Title: Homo sapiens EDC4 Enhancer of mRNA-decapping protein 4 (entries 1 to 244 of 977)

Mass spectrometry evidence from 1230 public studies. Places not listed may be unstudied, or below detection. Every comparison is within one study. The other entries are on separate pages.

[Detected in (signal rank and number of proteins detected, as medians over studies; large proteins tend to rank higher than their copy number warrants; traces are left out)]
- JJN-3 cells  no. 180 of 8400 (1 study)
- D283 Med cells  no. 190 of 9600 (1 study)
- cervical squamous cell carcinoma cells  no. 210 of 6300 (1 study)
- 143B cells  no. 190 of 4500 (1 study)
- TIG-3 cells  no. 390 of 6700 (1 study)
- iPSC-derived midbrain progenitor cells  no. 430 of 6700 (1 study)
- MUTZ-3 cells  no. 350 of 4200 (1 study)
- colon cancer cells  no. 430 of 6100 (1 study)
- MDA-MB-231-LM2 cells  no. 420 of 5600 (1 study)
- 1321N1 cells  no. 620 of 11000 (1 study)
- RC-K8 cells  no. 530 of 7800 (1 study)
- SKOV3-IP1 cells  no. 480 of 6300 (1 study)
- femoral artery  no. 370 of 3600 (1 study)
- HEK293T cells (Homo sapiens with Human immunodeficiency virus 1)  no. 180 of 800 (1 study)
- fibroblasts (Homo sapiens with Murine respirovirus)  no. 540 of 7300 (1 study)
- DKFZ-BT66 cells  no. 500 of 5700 (1 study)
- HFE145 cells  no. 330 of 2400 (1 study)
- TEX cells  no. 560 of 6800 (1 study)
- OCI-Ly1 cells  no. 610 of 7900 (1 study)
- iPSC-derived neural cells  no. 650 of 8300 (1 study)
- MRC-5 cells (Homo sapiens with Simian adenovirus Y25 with Severe acute respiratory syndrome coronavirus 2)  no. 550 of 5900 (1 study)
- NCI-H929 cells  no. 680 of 8500 (1 study)
- hepatic progenitor cells  no. 430 of 3400 (1 study)
- MOLT-4 cells  no. 550 of 5600 (2 studies, 290 to 820)
- THP-1 macrophages (Homo sapiens with Vaccinia virus)  no. 630 of 7200 (1 study)
- TT cells  no. 670 of 8100 (1 study)
- GSC456 glioblastoma stem cells  no. 630 of 7000 (1 study)
- NALM-6 cells  no. 690 of 8100 (1 study)
- T-REx-293 cells  no. 650 of 7100 (2 studies, 600 to 710)
- HFFF-TERT fibroblasts (Homo sapiens with Human betaherpesvirus 5)  no. 650 of 7000 (2 studies, 640 to 670)
- HEK293T cells (Homo sapiens with Severe acute respiratory syndrome coronavirus 2)  no. 570 of 5200 (1 study)
- T2 cells  no. 550 of 4700 (1 study)
- DKFZ-BT40 cells  no. 610 of 5600 (1 study)
- KBM-7 cells  no. 700 of 7500 (1 study)
- H4 cells  no. 580 of 5100 (1 study)
- NCI-H838 cells  no. 460 of 3100 (1 study)
- CHP-212 cells  no. 360 of 1900 (1 study)
- SK-OV-3 cells  no. 560 of 4400 (4 studies, 470 to 1100)
- Flp-In T-REx 293 cells  no. 790 of 8300 (1 study)
- naive pluripotent stem cells  no. 570 of 4300 (1 study)
- iPSC-derived neuronal cells  no. 770 of 7600 (1 study)
- HFFF2 cells (Homo sapiens with Human betaherpesvirus 5)  no. 730 of 6800 (1 study)
- SW620 cells  no. 630 of 5000 (6 studies, 340 to 950)
- NB1 cells  no. 810 of 8300 (2 studies, 370 to 1300)
- urothelial tumoroids  no. 560 of 3800 (1 study)
- OECM-1 cells  no. 740 of 6700 (1 study)
- U1 cells (Homo sapiens with Human immunodeficiency virus 1)  no. 730 of 6400 (1 study)
- LM3 cells  no. 680 of 5300 (1 study)
- kidney tubular epithelial cells  no. 900 of 9200 (1 study)
- NCI-H1568 cells  no. 800 of 7200 (1 study)
- SCaBER cells  no. 700 of 5400 (1 study)
- OV81.2 cells  no. 800 of 7200 (1 study)
- 293T cells (Homo sapiens with Severe acute respiratory syndrome coronavirus 2)  no. 830 of 7600 (1 study)
- KYSE-270 cells  no. 860 of 8300 (1 study)
- LP-1 cells  no. 870 of 8100 (1 study)
- PLB-985 cells  no. 750 of 5900 (1 study)
- SW480 and SW620 cells  no. 590 of 3700 (1 study)
- VM-Cub-1 cells  no. 480 of 2400 (1 study)
- COR-L24 cells  no. 910 of 8500 (1 study)
- SNU-C5 cells (Homo sapiens with Escherichia coli)  no. 950 of 9100 (1 study)
- MCF7-TR cells  no. 360 of 1300 (1 study)
- A1847 cells  no. 670 of 4400 (1 study)
- hepatocyte-like cells  no. 580 of 3300 (1 study)
- RKO cells  no. 740 of 5200 (9 studies, middle half 610 to 840)
- ovarian clear cell carcinoma cells  no. 800 of 6100 (1 study)
- LS180 cells  no. 1100 of 11000 (1 study)
- EOL-1 cells  no. 790 of 5900 (1 study)
- UM-UC-3 cells  no. 660 of 4100 (2 studies, 560 to 760)
- SKM-1 cells  no. 800 of 6000 (1 study)
- embryoid bodies  no. 880 of 7200 (1 study)
- C-28/I2 cells  no. 640 of 3800 (1 study)
- NB4 cells  no. 730 of 4900 (2 studies, 660 to 790)
- 293T cells  no. 760 of 5400 (2 studies, 690 to 840)
- KARPAS-45 cells  no. 600 of 3400 (1 study)
- mesangial cells  no. 870 of 6800 (1 study)
- lentoid bodies  no. 980 of 8700 (1 study)
- cultured cancer cells  no. 960 of 8300 (1 study)
- SaOS-2 cells  no. 780 of 5400 (2 studies, 670 to 880)
- maternal-fetal contact region  no. 370 of 1200 (1 study)
- HEK293T cells (Homo sapiens with Human immunodeficiency virus 2)  no. 300 of 820 (1 study)
- PL-21 cells  no. 810 of 5700 (1 study)
- RPMI-8226 cells  no. 750 of 4900 (3 studies, 570 to 1300)
- RS4;11 cells  no. 820 of 5800 (1 study)
- SCC13 cells  no. 710 of 4400 (1 study)
- cultured breast cell line  no. 900 of 6900 (1 study)
- pancreatic stellate cells  no. 700 of 4200 (1 study)
- NCI-H2030 cells  no. 810 of 5600 (2 studies, 600 to 1000)
- brain organoids (Homo sapiens with Oropouche virus)  no. 800 of 5200 (1 study)
- U-87 MG cells  no. 950 of 7400 (3 studies, 880 to 1900)
- MD55A3 cells  no. 970 of 7700 (1 study)
- UT-7 cells  no. 850 of 5900 (1 study)
- LS1034 cells  no. 990 of 7900 (1 study)
- P12-ICHIKAWA cells  no. 650 of 3300 (1 study)
- K562 cells  no. 870 of 5900 (23 studies, middle half 680 to 1100)
- Ewing sarcoma cells  no. 960 of 7300 (1 study)
- Hep3B2.1-7 cells  no. 920 of 6600 (1 study)
- SNU-C5 cells  no. 1000 of 8000 (1 study)
- lymphoma cell lines  no. 1100 of 9100 (1 study)
- PNT1A cells  no. 820 of 5300 (1 study)
- Jurkat cells  no. 850 of 5600 (19 studies, middle half 600 to 930)
- BT-20 cells  no. 890 of 6000 (2 studies, 470 to 1300)
- SNU-423 cells  no. 940 of 6600 (1 study)
- Caco-2 cells (Homo sapiens with Severe acute respiratory syndrome coronavirus 2)  no. 830 of 5100 (4 studies, 690 to 1100)
- fibroblasts (Homo sapiens with Human betaherpesvirus 5)  no. 960 of 6900 (1 study)
- renal proximal tubular epithelial cells  no. 1000 of 7500 (1 study)
- MIA PaCa-2 cells  no. 840 of 5200 (12 studies, middle half 740 to 1200)
- MelJuSo cells  no. 840 of 5000 (2 studies, 600 to 1100)
- prostate tumor orthograft (Homo sapiens with Mus musculus)  no. 640 of 3000 (1 study)
- Panc 10.05 cells  no. 870 of 5500 (1 study)
- renal proximal tubular epithelial cells (Homo sapiens with BK polyomavirus)  no. 1000 of 7500 (1 study)
- lymphoblastoid cells  no. 710 of 3600 (2 studies, 380 to 1000)
- SET-2 cells  no. 910 of 5900 (1 study)
- osteosarcoma cells  no. 990 of 7100 (1 study)
- HEL92.1.7 cells  no. 900 of 5800 (1 study)
- Huh1 cells  no. 910 of 5900 (2 studies, 400 to 1400)
- iPSC-derived cardiac cells  no. 990 of 6800 (1 study)
- HEK293T cells  no. 840 of 4900 (49 studies, middle half 680 to 1000)
- ML-2 cells  no. 910 of 5800 (1 study)
- OPM-2 cells  no. 1100 of 8100 (1 study)
- CCRF-CEM cells  no. 720 of 3600 (1 study)
- medulloblastoma  no. 1100 of 7700 (2 studies, 1000 to 1100)
- MCF7 and T47D cells  no. 1000 of 7400 (1 study)
- A549 cells (Homo sapiens with Simian adenovirus Y25 with Severe acute respiratory syndrome coronavirus 2)  no. 960 of 6400 (1 study)
- NCI-H1975 cells  no. 890 of 5500 (2 studies, 640 to 1100)
- PEER cells  no. 700 of 3400 (1 study)
- A-498 cells  no. 890 of 5300 (2 studies, 760 to 1000)
- THP-1 cells (Homo sapiens with Semliki Forest virus)  no. 850 of 4900 (1 study)
- Caco-2 cells  no. 880 of 5200 (5 studies, 830 to 1300)
- MAST109 cells  no. 1100 of 8700 (1 study)
- U251 cells  no. 900 of 5400 (3 studies, 780 to 1400)
- HEK293 Flp-In cells  no. 1100 of 8400 (1 study)
- A2780 cells  no. 1100 of 7300 (3 studies, 620 to 1400)
- OCI-AML5 cells  no. 940 of 5900 (1 study)
- HUVEC-CS cells  no. 950 of 5900 (1 study)
- Kasumi-1 cells  no. 830 of 4500 (3 studies, 630 to 950)
- SK-N-BE(2) cells (Homo sapiens with Human alphaherpesvirus 3)  no. 930 of 5600 (1 study)
- HMy2.C1R cells  no. 1100 of 7700 (1 study)
- KG-1 cells  no. 960 of 6000 (1 study)
- medulloblastoma tumor  no. 1100 of 8300 (1 study)
- LOUCY cells  no. 750 of 3600 (1 study)
- A549-ACE2 cells  no. 940 of 5700 (3 studies, 590 to 1900)
- CD34+ hematopoietic stem/progenitor cells  no. 1000 of 7000 (1 study)
- JeKo-1 cells  no. 930 of 5500 (1 study)
- T-ALL cells  no. 860 of 4800 (2 studies, 760 to 960)
- BLM cells  no. 1100 of 7700 (1 study)
- WaGa cells (Homo sapiens with Merkel cell polyomavirus)  no. 820 of 4200 (1 study)
- MDA-MB-468 cells  no. 940 of 5600 (5 studies, 430 to 1400)
- SW1990 cells  no. 1100 of 7000 (1 study)
- 1BR3-hTERT cells  no. 1100 of 7400 (1 study)
- SIG-M5 cells  no. 970 of 5800 (1 study)
- BT-549 cells  no. 980 of 5900 (4 studies, 810 to 1500)
- pluripotent stem cells  no. 960 of 5600 (1 study)
- pleura  no. 950 of 5500 (1 study)
- urothelial tumor cells  no. 780 of 3700 (1 study)
- Burkitt lymphoma tumor  no. 890 of 4900 (1 study)
- A549-ACE2 cells (Homo sapiens with Severe acute respiratory syndrome coronavirus 2)  no. 970 of 5700 (3 studies, 570 to 2000)
- HCCLM3 cells  no. 980 of 5800 (1 study)
- SW1710 cells  no. 640 of 2500 (1 study)
- SU.86.86 cells  no. 1100 of 7900 (1 study)
- Mast97 cells  no. 1200 of 8700 (1 study)
- Mono-Mac-6 cells  no. 990 of 6000 (1 study)
- A549 cells (Homo sapiens with Human adenovirus C serotype 5)  no. 970 of 5600 (1 study)
- Expi293F cells  no. 760 of 3400 (1 study)
- tumor  no. 1000 of 6200 (1 study)
- Flp-In 293 cells  no. 1100 of 7700 (1 study)
- melanoma  no. 1100 of 7400 (2 studies, 760 to 1500)
- SK-MEL-147 cells  no. 1200 of 8000 (1 study)
- fibroblasts (Homo sapiens with human cytomegalovirus)  no. 1100 of 6600 (1 study)
- A549 cells (Homo sapiens with Influenza A virus)  no. 1100 of 7100 (4 studies, 1100 to 2000)
- pancreatic cancer cells  no. 1100 of 6300 (3 studies, 540 to 1700)
- Hs 578T cells  no. 1000 of 5600 (2 studies, 750 to 1300)
- induced neurons  no. 1000 of 5900 (5 studies, 560 to 1500)
- Huh7 cells (Homo sapiens with SARS coronavirus)  no. 1100 of 6500 (1 study)
- U937 cells  no. 980 of 5400 (6 studies, 650 to 1300)
- SK-MEL-28 cells  no. 1400 of 11000 (1 study)
- HEK293 cells  no. 1000 of 5500 (51 studies, middle half 800 to 1200)
- CD4+ T cells  no. 1200 of 7700 (3 studies, 920 to 1200)
- HFFF2 cells  no. 1100 of 6700 (1 study)
- cancer cell lines  no. 1100 of 6900 (2 studies, 670 to 1600)
- PSN1 cells  no. 1300 of 8900 (1 study)
- bone marrow mesenchymal stem cells  no. 1000 of 5500 (2 studies, 720 to 1300)
- MM6 cells  no. 1000 of 5900 (1 study)
- HCT116 cells  no. 970 of 5100 (34 studies, middle half 670 to 1200)
- Patu-T cells  no. 720 of 2800 (1 study)
- iPSC-derived cortical neurons  no. 1000 of 5500 (2 studies, 680 to 1300)
- H1299 cells  no. 1200 of 7300 (3 studies, 790 to 2200)
- MEL202 R625G-DEG cells  no. 1200 of 7900 (1 study)
- HMC3 cells  no. 1200 of 8100 (2 studies, 1100 to 1400)
- urothelial cells (Homo sapiens with BK polyomavirus)  no. 1200 of 7500 (1 study)
- endometrial organoids  no. 450 of 1100 (1 study)
- trophectoderm-like cells  no. 1300 of 8600 (1 study)
- HFFF-TERT fibroblasts  no. 1100 of 6900 (2 studies, 1100 to 1200)
- cortical plate  no. 700 of 2600 (1 study)
- BJ-5ta cells  no. 1100 of 6400 (1 study)
- giant cell tumor of bone cells  no. 1200 of 7000 (1 study)
- HFFF-TERT fibroblasts (Homo sapiens with Vaccinia virus)  no. 1200 of 6900 (2 studies, 1100 to 1200)
- mesenchymal stem cells  no. 1100 of 6300 (3 studies, 780 to 1100)
- ACH-3P cells  no. 710 of 2600 (1 study)
- colorectal cancer organoids  no. 1100 of 6200 (3 studies, 910 to 1400)
- CHME3 cells  no. 860 of 3800 (1 study)
- HFE cells  no. 570 of 1700 (1 study)
- Huh7 cells (Homo sapiens with MERS coronavirus)  no. 1200 of 6900 (1 study)
- A375 cells  no. 1100 of 5900 (14 studies, middle half 900 to 1400)
- induced pluripotent stem cells  no. 1200 of 7300 (18 studies, middle half 920 to 1500)
- MKL-1 cells (Homo sapiens with Merkel cell polyomavirus)  no. 880 of 3900 (1 study)
- HFF-1 cells (Homo sapiens with Human betaherpesvirus 5)  no. 1000 of 5100 (1 study)
- MM.1S cells  no. 1100 of 5600 (8 studies, middle half 910 to 1300)
- OCI-AML3 cells  no. 930 of 4300 (3 studies, 910 to 1700)
- HLE-B3 cells  no. 960 of 4600 (1 study)
- OE33 cells  no. 960 of 4600 (2 studies, 850 to 1100)
- H9 embryonic stem cells  no. 960 of 4600 (1 study)
- A549 cells (Homo sapiens with Influenza B virus)  no. 1000 of 5300 (1 study)
- NT2 cells  no. 1100 of 6100 (2 studies, 670 to 1500)
- HaCaT cells (Homo sapiens with Human alphaherpesvirus 1)  no. 1100 of 5800 (1 study)
- MCF-7 cells  no. 930 of 4200 (35 studies, middle half 670 to 1300)
- foreskin fibroblasts  no. 1000 of 5100 (2 studies, 980 to 1100)
- BT-474 cells  no. 1100 of 5800 (4 studies, 340 to 1200)
- NT2-D1 cells  no. 990 of 4800 (1 study)
- A673 cells  no. 1100 of 5900 (2 studies, 1000 to 1200)
- soleus muscle  no. 1100 of 5800 (1 study)
- peripheral blood leukemia cells  no. 1100 of 5600 (3 studies, 1000 to 1200)
- testis  no. 890 of 3900 (2 studies, 650 to 1100)
- embryonic stem cells  no. 1200 of 7100 (6 studies, 610 to 2200)
- ALL-SIL cells  no. 820 of 3300 (1 study)
- Merkel cell carcinoma xenograft tumor (Homo sapiens with Mus musculus)  no. 1500 of 11000 (1 study)
- acute myeloid leukemia cells  no. 940 of 4300 (1 study)
- bladder cancer cell lines  no. 1000 of 4900 (1 study)
- pluripotent stem cell-derived neurons  no. 930 of 4100 (1 study)
- SiHa cells (Homo sapiens with Human papillomavirus type 16)  no. 910 of 3900 (1 study)
- endothelial cells  no. 960 of 4300 (1 study)
- MKN45 cells  no. 720 of 2400 (1 study)
- osteoblasts  no. 1200 of 7100 (1 study)
- urothelial cells  no. 1300 of 7500 (1 study)
- hTERT RPE-1 cells  no. 1300 of 7100 (3 studies, 1000 to 2000)
- SUM159PT cells  no. 1100 of 5600 (5 studies, 410 to 2300)
- OVCAR-8 cells  no. 1200 of 6300 (2 studies, 780 to 1600)
- A549-hACE2 cells (Homo sapiens with Severe acute respiratory syndrome coronavirus 2)  no. 1200 of 6700 (1 study)
- HEK293A cells  no. 980 of 4400 (1 study)
- KCNR cells  no. 1400 of 8700 (1 study)
- embryo  no. 520 of 1200 (1 study)
- gastric cancer cell lines  no. 1300 of 7500 (1 study)
- luminal progenitor cells  no. 1100 of 5800 (1 study)
- HSB-2 cells  no. 860 of 3300 (1 study)
- activated CD4+ T cells  no. 880 of 3400 (1 study)